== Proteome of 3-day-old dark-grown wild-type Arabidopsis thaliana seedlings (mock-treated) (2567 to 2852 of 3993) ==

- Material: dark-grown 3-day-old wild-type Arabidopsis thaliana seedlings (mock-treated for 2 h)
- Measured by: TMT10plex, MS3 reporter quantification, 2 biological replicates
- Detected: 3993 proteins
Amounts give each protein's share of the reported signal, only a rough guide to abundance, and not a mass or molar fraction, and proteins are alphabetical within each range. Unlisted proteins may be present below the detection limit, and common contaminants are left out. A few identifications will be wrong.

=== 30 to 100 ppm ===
Id	Protein
2ODDC23.1	Homoarginine-6-hydroxylase 2-ODD-C23.1
AAE13	Malonate--CoA ligase
AARE	Acylamino-acid-releasing enzyme
ADF2	Actin-depolymerizing factor 2
ADF4	Actin-depolymerizing factor 4
ADF8	Actin-depolymerizing factor 8
ADG2	Glucose-1-phosphate adenylyltransferase large subunit 1, chloroplastic
AED3	Aspartyl protease AED3
AGD2	Probable aldo-keto reductase 2
AIG2LA	AIG2-like protein A
ALDH3H1	Aldehyde dehydrogenase family 3 member H1
APR3/APR1/APR2	5'-adenylylsulfate reductase 3, chloroplastic
ARAC11/ARAC4/ARAC5/…	Rac-like GTP-binding protein ARAC11
ARP7	Actin-related protein 7
AT1G02080	transcription regulators
AT1G02816	Protein of unknown function, DUF538
At1g04040	HAD superfamily, subfamily IIIB acid phosphatase
AT1G04530.1	Tetratricopeptide repeat (TPR)-like superfamily protein
At1g07790/At2g37470	Histone H2B.1
At1g16790	ribosomal protein-related
AT1G16810	unknown protein
At1g16860	Uncharacterized membrane protein At1g16860
At1g19130	RmlC-like jelly roll fold protein
AT1G19140.1	FUNCTIONS IN: molecular_function unknown
AT1G20220.1	Alba DNA/RNA-binding protein
At1g23440	Peptidase C15, pyroglutamyl peptidase I-like
AT1G24560.1	unknown protein
At1g28350	Tyrosine--tRNA ligase 2, cytoplasmic
AT1G34550.1	Protein of unknown function (DUF616)
AT1G42480	unknown protein
At1g48570	zinc finger (Ran-binding) family protein
At1g48660	Auxin-responsive GH3 family protein
At1g49740	PLC-like phosphodiesterases superfamily protein
At1g52600	Peptidase S24/S26A/S26B/S26C family protein
AT1G52730	Transducin/WD40 repeat-like superfamily protein
AT1G55160	unknown protein
AT1G56700	Peptidase C15, pyroglutamyl peptidase I-like
At1g62780	unknown protein
AT1G64110	P-loop containing nucleoside triphosphate hydrolases superfamily protein
At1g64330	myosin heavy chain-related
At1g64880	Ribosomal protein S5 family protein
AT1G65540.1	LETM1-like protein
At1g75140	Uncharacterized membrane protein At1g75140
AT1G78150	unknown protein
At1g78830/At1g78820	EP1-like glycoprotein 2
AT1G80210.1	Mov34/MPN/PAD-1 family protein
At2g02510/At1g14450	NADH dehydrogenase [ubiquinone] 1 beta subcomplex subunit 3-A
At2g17340	Damage-control phosphatase At2g17340
At2g20330	Transducin/WD40 repeat-like superfamily protein
AT2G20560	DNAJ heat shock family protein
At2g23930	Probable small nuclear ribonucleoprotein G
At2g25940	Vacuolar-processing enzyme alpha-isozyme
At2g26730/At5g53320/At4g23740	Probable inactive receptor kinase At2g26730
At2g27680	NAD(P)-linked oxidoreductase superfamily protein
At2g28360	SIT4 phosphatase-associated family protein
At2g28430	unknown protein
AT2G32090.1	Lactoylglutathione lyase / glyoxalase I family protein
AT2G37050	Leucine-rich repeat protein kinase family protein
At2g40600	appr-1-p processing enzyme family protein
At2g41380	S-adenosyl-L-methionine-dependent methyltransferases superfamily protein
At2g44640	FUNCTIONS IN: molecular_function unknown
At3g02220	unknown protein
AT3G05000.1	Transport protein particle (TRAPP) component
At3g05600	alpha/beta-Hydrolases superfamily protein
At3g06530	Uncharacterized protein At3g06530
At3g09350	Fes1A
AT3G11070.1	Outer membrane OMP85 family protein
At3g12130	Zinc finger CCCH domain-containing protein 36
At3g12260	NADH dehydrogenase [ubiquinone] 1 alpha subcomplex subunit 6
AT3G13060	evolutionarily conserved C-terminal region 5
AT3G13224	RNA-binding (RRM/RBD/RNP motifs) family protein
At3g17900	unknown protein
At3g20790	NAD(P)-binding Rossmann-fold superfamily protein
At3g22520	unknown protein
At3g46220	E3 UFM1-protein ligase 1 homolog
AT3G52390	TatD related DNase
At3g54130	Ataxin-3 homolog
AT3G57220.1	Glycosyl transferase family 4 protein
At3g59040	Pentatricopeptide repeat-containing protein At3g59040
At3g60910	S-adenosyl-L-methionine-dependent methyltransferases superfamily protein
AT3G61490	Pectin lyase-like superfamily protein
At4g01700	Chitinase family protein
At4g02480	AAA-type ATPase family protein
At4g08280	Thioredoxin superfamily protein
AT4G09040	RNA-binding (RRM/RBD/RNP motifs) family protein
AT4G12280	Copper amine oxidase family protein
At4g13720	Inosine triphosphate pyrophosphatase
At4g17560	Large ribosomal subunit protein bL19cz
At4g21110	G10 family protein
AT4G23620	Ribosomal protein L25/Gln-tRNA synthetase, anti-codon-binding domain
AT4G24270	EMBRYO DEFECTIVE 140
At4g25580	CAP160 protein
At4g27640	ARM repeat superfamily protein
At4g31490	Coatomer subunit beta-2
At4g32130	ER membrane protein complex subunit 7 homolog
AT4G33360	NAD(P)-binding Rossmann-fold superfamily protein
AT4G33740	unknown protein
AT4G35490.1	mitochondrial ribosomal protein L11
At4g36680	Small ribosomal subunit protein mL103 (rPPR7)
AT5G01390	DNAJ heat shock family protein
At5g11580	Regulator of chromosome condensation (RCC1) family protein
AT5G11700	LOCATED IN: vacuole
AT5G11910	alpha/beta-Hydrolases superfamily protein
AT5G14030.4	translocon-associated protein beta (TRAPB) family protein
At5g16150	Plastidic glucose transporter 4
At5g20400	2-oxoglutarate (2OG) and Fe(II)-dependent oxygenase superfamily protein
At5g20660	Zn-dependent exopeptidases superfamily protein
AT5G22140	FAD/NAD(P)-binding oxidoreductase family protein
At5g23890	LOCATED IN: mitochondrion, chloroplast thylakoid membrane, chloroplast, plastid, chloroplast envelope
At5g25070	unknown protein
At5g35200	Putative clathrin assembly protein At5g35200
AT5G38660	acclimation of photosynthesis to environment
AT5G40510.1	Sucrase/ferredoxin-like family protein
AT5G44500	Small nuclear ribonucleoprotein family protein
At5g45660	unknown protein
At5g45920	GDSL esterase/lipase At5g45920
At5g48020	2-oxoglutarate (2OG) and Fe(II)-dependent oxygenase superfamily protein
At5g51880	2-oxoglutarate (2OG) and Fe(II)-dependent oxygenase superfamily protein
AT5G55530	Calcium-dependent lipid-binding (CaLB domain) family protein
At5g63440	UPF0235 protein At5g63440
At5g64816	Uncharacterized protein At5g64816
AT5G67630	P-loop containing nucleoside triphosphate hydrolases superfamily protein
ATG8A/ATG8B	Autophagy-related protein 8a
ATO	Splicing factor SF3a60 homolog
ATS3	Embryo-specific protein ATS3
BGLU26	Beta-glucosidase 26, peroxisomal
BIG2	Brefeldin A-inhibited guanine nucleotide-exchange protein 2
BSK3	Serine/threonine-protein kinase BSK3
BSK5	Serine/threonine-protein kinase BSK5
BUB3.2/BUB3.1	Mitotic checkpoint protein BUB3.2
BXL3	Beta-D-xylosidase 3
CALS10	Callose synthase 10
CASP1	Casparian strip membrane protein 1
CESA5	Cellulose synthase A catalytic subunit 5 [UDP-forming]
CHR11	ISWI chromatin-remodeling complex ATPase CHR11
CID12/CID11	Polyadenylate-binding protein-interacting protein 12
CKL2	Casein kinase 1-like protein 2
CKS1	Cyclin-dependent kinases regulatory subunit 1
CLPP4	ATP-dependent Clp protease proteolytic subunit 4, chloroplastic
CLPR4	ATP-dependent Clp protease proteolytic subunit-related protein 4, chloroplastic
CLPS3	Protein CLP1 homolog
COG3	Conserved oligomeric Golgi complex subunit 3
COG8	Conserved oligomeric Golgi complex subunit 8
CP31B	RNA-binding protein CP31B, chloroplastic
CPK21/CPK15	Calcium-dependent protein kinase 21
CPK8/CPK7	Calcium-dependent protein kinase 8
CRD1	Magnesium-protoporphyrin IX monomethyl ester [oxidative] cyclase, chloroplastic
CUL1	Cullin-1
CYP38	Peptidyl-prolyl cis-trans isomerase CYP38, chloroplastic
CYP40	Peptidyl-prolyl cis-trans isomerase CYP40
CYSD1	Bifunctional L-3-cyanoalanine synthase/cysteine synthase D1
CYSD2	Bifunctional L-3-cyanoalanine synthase/cysteine synthase D2
DHS	Deoxyhypusine synthase
DRM1	Dormancy-associated protein 1
DSP4	Phosphoglucan phosphatase DSP4, chloroplastic
EBM	Mannosylglycoprotein endo-beta-mannosidase
EIF(ISO)4E	Eukaryotic translation initiation factor isoform 4E
EIF4A1	Eukaryotic initiation factor 4A-1
EIF6-2	Eukaryotic translation initiation factor 6-2
ENGASE1	Cytosolic endo-beta-N-acetylglucosaminidase 1
EPSIN2	Clathrin interactor EPSIN 2
FAP1	Fatty-acid-binding protein 1
FAX1	Protein FATTY ACID EXPORT 1, chloroplastic
FDM1/FDM2	Factor of DNA methylation 1
FKBP13	Peptidyl-prolyl cis-trans isomerase FKBP13, chloroplastic
FLA1	Fasciclin-like arabinogalactan protein 1
FTIP3/FTIP4/MCTP5/…	FT-interacting protein 3
GAPCP2	Glyceraldehyde-3-phosphate dehydrogenase GAPCP2, chloroplastic
GC5	Golgin candidate 5
GCD1	Small ribosomal subunit protein mS75
GFA2	Chaperone protein dnaJ GFA2, mitochondrial
GGH1	Gamma-glutamyl hydrolase 1
GLO4	Peroxisomal (S)-2-hydroxyacid oxidase GLO4
GLY3	Persulfide dioxygenase ETHE1 homolog, mitochondrial
GLYR2	Glyoxylate/succinic semialdehyde reductase 2, chloroplastic
GRF11	14-3-3-like protein GF14 omicron
GRXS16	Bifunctional monothiol glutaredoxin-S16, chloroplastic
GSTU27	Glutathione S-transferase U27
HEME1	Uroporphyrinogen decarboxylase 1, chloroplastic
HINT1	Adenylylsulfatase HINT1
HMGA	HMG-Y-related protein A
HOL3	Probable thiol methyltransferase 2
HP30-2	Chloroplastic import inner membrane translocase subunit HP30-2
HSBP	Heat shock factor-binding protein
HSK	Homoserine kinase
IAR1	IAA-alanine resistance protein 1
IDH2	Isocitrate dehydrogenase [NAD] regulatory subunit 2, mitochondrial
INVE/INVA/INVC	Alkaline/neutral invertase E, chloroplastic
IPK	Isopentenyl phosphate kinase
KAT5	3-ketoacyl-CoA thiolase 5, peroxisomal
KCS2	3-ketoacyl-CoA synthase 2
LACS8	Long chain acyl-CoA synthetase 8
LACS9	Long chain acyl-CoA synthetase 9, chloroplastic
LIP1	Lipoyl synthase, mitochondrial
LIP2	Triacylglycerol lipase 2
LON2	Lon protease homolog 2, peroxisomal
LPAT2	1-acyl-sn-glycerol-3-phosphate acyltransferase 2
LTP1	Non-specific lipid-transfer protein 1
LTP10	Non-specific lipid-transfer protein 10
LYM2	LysM domain-containing GPI-anchored protein 2
MAMYB	Transcription factor MAMYB
MCM4	DNA replication licensing factor MCM4
MitHPPK/DHPS/CytHPPK/DHPS	Folate synthesis bifunctional protein, mitochondrial
MORF8	Multiple organellar RNA editing factor 8, chloroplastic/mitochondrial
MT4B/MT4A	Metallothionein-like protein 4B
MTN1	5'-methylthioadenosine nucleosidase
NIFU4	NifU-like protein 4, mitochondrial
NPSN13	Novel plant SNARE 13
NPY5	Phototropic-responsive NPH3 family protein NPY5
NUDT14	Nudix hydrolase 14, chloroplastic
NUDT7	Nudix hydrolase 7
NUP35	Nuclear pore complex protein NUP35
NUP54	Nuclear pore complex protein NUP54
NUP88	Nuclear pore complex protein NUP88
OMR1	Threonine dehydratase biosynthetic, chloroplastic
OSCA1/OSCA1.2	Hyperosmolality-gated Ca2+ permeable channel 1.1
P5CSB	Delta-1-pyrroline-5-carboxylate synthase B
PAB	Protein IN CHLOROPLAST ATPASE BIOGENESIS, chloroplastic
PANK2	Pantothenate kinase 2
PATL6	Patellin-6
PDX12	Pyridoxal 5'-phosphate synthase-like subunit PDX1.2
PER73	Peroxidase 73
PFD4	Prefoldin subunit 4
PGD1	6-phosphogluconate dehydrogenase, decarboxylating 1, chloroplastic
PHB1	Prohibitin-1, mitochondrial
PHOX4	Protein PHOX4
PK	Pyridoxal kinase
PME25	Probable pectinesterase/pectinesterase inhibitor 25
PME32	Probable pectinesterase/pectinesterase inhibitor 32
PP2AA2	Serine/threonine-protein phosphatase 2A 65 kDa regulatory subunit A beta isoform
PPCS1/PPCS2	Phosphopantothenate--cysteine ligase 1
PSB27-1	Photosystem II repair protein PSB27-H1, chloroplastic
PSD3/PSD2	Phosphatidylserine decarboxylase proenzyme 3
PUMP5	Mitochondrial uncoupling protein 5
PUR5	Phosphoribosylformylglycinamidine cyclo-ligase, chloroplastic
PUX7	Plant UBX domain-containing protein 7
PYRD	Riboflavin biosynthesis protein PYRD, chloroplastic
RABA5B	Ras-related protein RABA5b
RABE1D	Ras-related protein RABE1d
RAD52-1	DNA repair RAD52-like protein 1, mitochondrial
RFS5	Probable galactinol--sucrose galactosyltransferase 5
RGTA1	Geranylgeranyl transferase type-2 subunit alpha 1
RH20	DEAD-box ATP-dependent RNA helicase 20
RHON1	Rho-N domain-containing protein 1, chloroplastic
RLP51	Receptor-like protein 51
RP2	Pyruvate, phosphate dikinase regulatory protein 2
RPA3B	Replication protein A 14 kDa subunit B
RPI1	Probable ribose-5-phosphate isomerase 1
RSA1	Protein SHORT ROOT IN SALT MEDIUM 1
RTNLB3	Reticulon-like protein B3
RTNLB4	Reticulon-like protein B4
SBE2.1	1,4-alpha-glucan-branching enzyme 2-1, chloroplastic/amyloplastic
SBE2.2	1,4-alpha-glucan-branching enzyme 2-2, chloroplastic/amyloplastic
SBT1.6	Subtilisin-like protease SBT1.6
SCPL17	Serine carboxypeptidase-like 17
SDH7A	Succinate dehydrogenase subunit 7A, mitochondrial
SH3P3	SH3 domain-containing protein 3
SNAP33	SNAP25 homologous protein SNAP33
SRF6	Protein STRUBBELIG-RECEPTOR FAMILY 6
STP13	Sugar transport protein 13
STR16	Thiosulfate sulfurtransferase 16, chloroplastic
SUN1	SUN domain-containing protein 1
SYP122	Syntaxin-122
SYP51	Syntaxin-51
SYT5	Synaptotagmin-5
TATA	Sec-independent protein translocase protein TATA, chloroplastic
TCP8/TCP20/TCP14	Transcription factor TCP8
TFCE	Tubulin-folding cofactor E
TIC40	Protein TIC 40, chloroplastic
TIC56	Protein TIC 56, chloroplastic
TOC33	Translocase of chloroplast 33, chloroplastic
TPS8	Probable alpha,alpha-trehalose-phosphate synthase [UDP-forming] 8
TUBB8	Tubulin beta-8 chain
TUBG1/TUBG2	Tubulin gamma-1 chain
U2AF35A	Splicing factor U2af small subunit A
UBC18/UBC15	Probable ubiquitin-conjugating enzyme E2 18
UBP1A	Oligouridylate-binding protein 1A
UGE3	Bifunctional UDP-glucose 4-epimerase and UDP-xylose 4-epimerase 3
UGT75D1	UDP-glycosyltransferase 75D1
VIP1	Inositol hexakisphosphate and diphosphoinositol-pentakisphosphate kinase VIP1
VPS52	Vacuolar protein sorting-associated protein 52 A
VPS60-1	Vacuolar protein sorting-associated protein 60.1
VSR4	Vacuolar-sorting receptor 4
WIT1	WPP domain-interacting tail-anchored protein 1
WNK1	Serine/threonine-protein kinase WNK1
ZHD9	Zinc-finger homeodomain protein 9